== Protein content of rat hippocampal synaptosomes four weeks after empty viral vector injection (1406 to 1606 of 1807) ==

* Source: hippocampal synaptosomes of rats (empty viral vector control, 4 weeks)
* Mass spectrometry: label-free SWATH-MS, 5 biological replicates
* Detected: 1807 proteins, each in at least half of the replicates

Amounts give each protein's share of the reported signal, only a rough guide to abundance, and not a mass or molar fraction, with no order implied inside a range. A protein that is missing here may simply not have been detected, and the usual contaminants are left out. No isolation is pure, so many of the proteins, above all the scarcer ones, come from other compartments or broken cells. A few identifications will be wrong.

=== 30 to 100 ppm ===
A0A0G2JUT5; A0A0G2K8K0; Iron-sulfur clusters transporter ABCB7, mitochondrial (Abcb7); Short-chain specific acyl-CoA dehydrogenase, mitochondrial (Acads); Long-chain-fatty-acid--CoA ligase 1 (Acsl1); Adenylosuccinate synthetase isozyme 2 (Adss2); 1-acyl-sn-glycerol-3-phosphate acyltransferase delta (Agpat4); Adenosylhomocysteinase-like 2 (Ahcyl2); aldose reductase (Akr1b10); Aflatoxin B1 aldehyde reductase member 2 (Akr7a2); MICOS complex subunit (Apool); ADP-ribosylation factor 6 (Arf6); ADP-ribosylation factor GTPase-activating protein 1 (Arfgap1); Rho guanine nucleotide exchange factor 7 (Arhgef7); Rho guanine nucleotide exchange factor 9 (Arhgef9); PRA1 family protein 3 (Arl6ip5).
Caytaxin (Atcay); ATP synthase peripheral stalk subunit F6, mitochondrial (Atp5pf); Phospholipid-transporting ATPase (Atp9a); B0BN65; B2RZD1; 2-oxoisovalerate dehydrogenase subunit alpha (Bckdha); Branched-chain alpha-ketoacid dehydrogenase kinase (Bckdk); Biphenyl hydrolase-like (Serine hydrolase) (Bphl); Protein BRICK1 (Brk1); BTB/POZ domain-containing protein 8 (Btbd8); Similar to human chromosome 1 open reading frame 198 (C19h1orf198); Calcium binding protein 39-like (Cab39l); Voltage-dependent L-type calcium channel subunit beta-3 (Cacnb3); Voltage-dependent L-type calcium channel subunit beta-4 (Cacnb4); Calbindin (Calb1); Calpain-5 (Capn5).
Cystathionine beta-synthase (Cbs); Coiled-coil and C2 domain-containing protein 1A (Cc2d1a); Hsp90 co-chaperone Cdc37 (Cdc37); CUGBP, Elav-like family member 2 (Celf2); Chitinase domain-containing protein 1 (Chid1); Cytoskeleton-associated protein 4 (Ckap4); Cytoskeleton-associated protein 5 (Ckap5); Chloride channel protein (Clcn6); UMP-CMP kinase 2, mitochondrial (Cmpk2); COP9 signalosome complex subunit 3 (Cops3); COP9 signalosome complex subunit 6 (Cops6); NADPH-dependent 3-demethoxyubiquinone 3-hydroxylase, mitochondrial (Coq7); Copine-1 (Cpne1); Carboxypeptidase Q (Cpq); Adapter molecule crk (Crk); Cathepsin B (Ctsb).
Cullin-1 (Cul1); Protein CutA (Cuta); D3ZFX4; D3ZR63; D4A746; Small ribosomal subunit protein mS29 (Dap3); DDHD domain containing 2 (Ddhd2); Diacylglycerol kinase iota (Dgki); Deoxyguanosine kinase (Dguok); LOC689593 protein (Dnajb2); Dynamin-2 (Dnm2); Dedicator of cytokinesis 9 (Dock9); Dipeptidyl peptidase 3 (Dpp3); Dystrobrevin (Dtna); Dynein light chain roadblock-type 1 (Dynlrb1); Eukaryotic translation initiation factor 3 subunit B (Eif3b).
Eukaryotic translation initiation factor 3 subunit C (Eif3c); Eukaryotic translation initiation factor 3 subunit J (Eif3j); Endonuclease domain containing 1 (Endod1); Epsin 2 (Epn2); Bifunctional glutamate/proline--tRNA ligase (Eprs1); Erlin-2 (Erlin2); Exocyst complex component 3 (Exoc3); Exocyst complex component (Exoc6b); F1M6V8; F1M9N7; Phenylalanine--tRNA ligase alpha subunit (Farsa); Ferrochelatase (Fech); Formin binding protein 1 (Fnbp1); Fibronectin type III and SPRY domain-containing protein 1 (Fsd1); G3V743; Gamma-aminobutyric acid type B receptor subunit 2 (Gabbr2).
Gamma-aminobutyric acid receptor subunit alpha-1 (Gabra1); Gamma-aminobutyric acid receptor subunit gamma-2 (Gabrg2); Galactocerebrosidase (Galc); Trifunctional purine biosynthetic protein adenosine-3 (Gart); Glutamine amidotransferase-like class 1 domain-containing protein 1 (Gatd1); Glutamate--cysteine ligase catalytic subunit (Gclc); Alpha-galactosidase (Gla); GMP synthase [glutamine-hydrolyzing] (Gmps); Alanine aminotransferase 1 (Gpt); Glutathione peroxidase (Gpx1); Metabotropic glutamate receptor 2 (Grm2); Metabotropic glutamate receptor 5 (Grm5); Gelsolin (Gsn); Glutathione S-transferase kappa 1 (Gstk1); Beta-hexosaminidase subunit alpha (Hexa); Hepatocyte growth factor-regulated tyrosine kinase substrate (Hgs).
Adenosine 5'-monophosphoramidase HINT3 (Hint3); Huntingtin interacting protein 1 related (Hip1r); Heterogeneous nuclear ribonucleoprotein A0 (Hnrnpa0); Homer protein homolog 2 (Homer2); Very-long-chain 3-oxoacyl-CoA reductase (Hsd17b12); Interleukin enhancer-binding factor 2 (Ilf2); Phosphatidylinositol 4,5-bisphosphate 5-phosphatase A (Inpp5j); Importin 5 (Ipo5); Integrin alpha-V (Itgav); Integrin beta (Itgb8); Kalirin (Kalrn); Kinesin-like protein KIF21A (Kif21a); Importin subunit alpha (Kpna3); Ragulator complex protein LAMTOR1 (Lamtor1); Galectin (Lgalsl); MAP kinase-activating death domain protein (Madd).
m-AAA protease-interacting protein 1, mitochondrial (Maip1); Dual specificity mitogen-activated protein kinase kinase 1 (Map2k1); MAP7 domain-containing protein 2 (Map7d2); Methionine adenosyltransferase 2 subunit beta (Mat2b); Megakaryocyte-associated tyrosine-protein kinase (Matk); Mitochondrial antiviral-signaling protein (Mavs); Magnesium-dependent phosphatase 1 (Mdp1); Enoyl-[acyl-carrier-protein] reductase, mitochondrial (Mecr); Malonyl-CoA decarboxylase, mitochondrial (Mlycd); Methylthioribose-1-phosphate isomerase (Mri1); Mitochondrial ribosomal protein S22 (Mrps22); Small ribosomal subunit protein mS27 (Mrps27); Nucleosome assembly protein 1-like 4 (Nap1l4); NAD(P)H-hydrate epimerase (Naxe); Nicastrin (Ncstn); NADH:ubiquinone oxidoreductase subunit V3 (Ndufv3).
NFU1 iron-sulfur cluster scaffold homolog, mitochondrial (Nfu1); Neuropilin-2 (Nrp2); Netrin G2 (Ntng2); ADP-ribose pyrophosphatase, mitochondrial (Nudt9); Opalin (Opalin); Serine/threonine-protein kinase PAK 1 (Pak1); Paralemmin 3 (Palm3); Dual specificity calcium/calmodulin-dependent 3',5'-cyclic nucleotide phosphodiesterase 1B (Pde1b); 3-phosphoinositide-dependent protein kinase 1 (Pdpk1); Prefoldin subunit 2 (Pfdn2); Phytanoyl-CoA hydroxylase-interacting protein-like (Phyhipl); Type 1 phosphatidylinositol 4,5-bisphosphate 4-phosphatase (Pip4p1); Plexin-B1 (Plxnb1); Protein phosphatase 1H (Ppm1h); Prolyl endopeptidase (Prepl); Interferon-inducible double-stranded RNA-dependent protein kinase activator A (Prkra).
Protein arginine N-methyltransferase 5 (Prmt5); Ribose-phosphate pyrophosphokinase 1 (Prps1); 26S proteasome regulatory subunit 10B (Psmc6); Proteasome activator complex subunit 1 (Psme1); 15-oxoprostaglandin 13-reductase (Ptgr3); Phosphatidylglycerophosphatase and protein-tyrosine phosphatase 1 (Ptpmt1); Receptor-type tyrosine-protein phosphatase epsilon (Ptpre); Receptor-type tyrosine-protein phosphatase N2 (Ptprn2); Purine-rich element binding protein G (Purg); Q5XIG9; Q642A9; Q68FZ8; Q6YDN8; KH domain-containing RNA-binding protein QKI (Qki); Ras-related protein Rab-3B (Rab3b); Ras-related protein Ral-B (Ralb).
Ras-related protein Rap-1A (Rap1a); Arginine--tRNA ligase, cytoplasmic (Rars1); Ras GTPase-activating protein 3 (Rasa3); NADP-retinol dehydrogenase (Rdh11); RAB11-binding protein RELCH (Relch); Regulator of microtubule dynamics protein 3 (Rmdn3); Large ribosomal subunit protein eL38 (Rpl38l1); 40S ribosomal protein S24 (Rps24l7); RAS related 2 (Rras2); Ribosome-binding protein 1 (Rrbp1); Sodium channel protein type 2 subunit alpha (Scn2a); SEL1L adaptor subunit of SYVN1 ubiquitin ligase (Sel1l); Serpin family A member 1 (Serpina1); Histone-lysine N-methyltransferase SETD7 (Setd7); Sarcolemmal membrane-associated protein (Slmap); Alpha-1-syntrophin (Snta1).
Sorting nexin 4 (Snx4); Sorting nexin (Snx6); Serine racemase (Srr); Single-stranded DNA-binding protein, mitochondrial (Ssbp1); Translocon-associated protein subunit delta (Ssr4); Serine-threonine kinase receptor-associated protein (Strap); Syntaxin 16 (Stx16); Syntaxin-8 (Stx8); Syntaxin binding protein 5L (Stxbp5l); Succinate--CoA ligase [GDP-forming] subunit beta, mitochondrial (Suclg2); Sulfotransferase 4A1 (Sult4a1); Synaptotagmin (Syt2); Tudor and KH domain containing (Tdrkh); Very-long-chain enoyl-CoA reductase (Tecr); Calcium load-activated calcium channel (Tmco1); Transmembrane protein 132B (Tmem132b).
Thiol methyltransferase 1A (Tmt1a); Protein disulfide-isomerase TMX3 (Tmx3); Trafficking protein particle complex subunit 3 (Trappc3); Tetratricopeptide repeat protein 19, mitochondrial (Ttc19); Ubiquilin 2 (Ubqln2); Ubiquitin carboxyl-terminal hydrolase (Uchl5); Syndetin (Vps50); X-prolyl aminopeptidase 1 (Xpnpep1); Outer kinetochore KNL1 complex subunit ZWINT (Zwint).